Transmembrane protein 126 (Tmem126) in Drosophila melanogaster

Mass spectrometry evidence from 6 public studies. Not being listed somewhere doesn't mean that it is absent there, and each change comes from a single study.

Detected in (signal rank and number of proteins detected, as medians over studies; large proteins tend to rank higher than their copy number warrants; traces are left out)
- whole body: no. 1800 of 4900 (2 studies, 1800 to 1900)
- flight muscle: no. 1500 of 2200 (1 study)
- S2R+ cells: no. 2900 of 4200 (1 study)
- prepupa: no. 4100 of 6900 (1 study)

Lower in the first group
- indirect flight muscles of adult Drosophila melanogaster | salm knockdown vs wild type | 4.6× (n=2)
- Drosophila S2R+ cells | Fl(2)d knockdown vs lacZ control knockdown | 2.1× (n=4)

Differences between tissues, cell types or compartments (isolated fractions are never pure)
- Drosophila melanogaster | jump muscle vs flight muscle | 8.6× lower (n=2)